# Fructose-bisphosphate aldolase B (Aldob) in Rattus norvegicus [P00884]

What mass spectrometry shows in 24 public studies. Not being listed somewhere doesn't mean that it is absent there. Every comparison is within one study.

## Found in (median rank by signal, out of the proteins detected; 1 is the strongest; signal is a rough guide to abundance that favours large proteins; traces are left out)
  kidney; #10 of 4000 (6 studies, 5 to 40)
  liver; #12 of 3300 (13 studies, middle half 8 to 20)
  kidney tubules; #17 of 5900 (1 study)
  primary hepatocytes; #16 of 2200 (1 study)
  liver microtissues; #16 of 880 (1 study)
  glomerulus; #53 of 6200 (1 study)
  skeletal muscle; #55 of 3400 (1 study)
  urine; #51 of 1900 (1 study)
  testis; #1100 of 4400 (2 studies, 220 to 1900)
  right ventricle; #1400 of 5300 (1 study)
  lung; #2900 of 7600 (2 studies, 500 to 5200)

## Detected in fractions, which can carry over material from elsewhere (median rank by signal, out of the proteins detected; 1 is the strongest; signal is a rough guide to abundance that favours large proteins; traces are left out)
  outer renal cortex, depleted of abundant proteins; #2 of 1500 (1 study)
  juxtamedullary renal cortex, depleted of abundant proteins; #2 of 1500 (1 study)
  primary hepatocytes, culture medium; #15 of 720 (1 study)
  liver, microsomes; #94 of 5400 (1 study)
  kidney, mitochondria; #150 of 810 (1 study)

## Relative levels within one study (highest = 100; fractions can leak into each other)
  liver 100, kidney 81, heart 1, skeletal muscle 1, down to lung 1
  kidney 100, skeletal muscle 26, testis 3, lung 1

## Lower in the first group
  bronchopulmonary dysplasia model with vehicle vs sham, in lungs of neonatal rats: quantified only in Sham (n=6)

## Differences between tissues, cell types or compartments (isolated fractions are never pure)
  kidney vs lung, in Rattus norvegicus: 250x higher (n=8, technical repeats)
  tubules vs glomeruli, after ex vivo perifusion, in Rattus norvegicus: 4.6x higher (n=3)
  lung vs kidney, in Rattus norvegicus: 80x lower (n=4)
  leg muscle vs kidney, in Rattus norvegicus: 3.3x lower (n=4)
  testis vs liver, both fresh frozen, in Rattus norvegicus: quantified only in liver frozen (n=4)
  testis vs kidney, in Rattus norvegicus: 32x lower (n=4)
  testis vs liver, in Rattus norvegicus: 31x lower (n=3)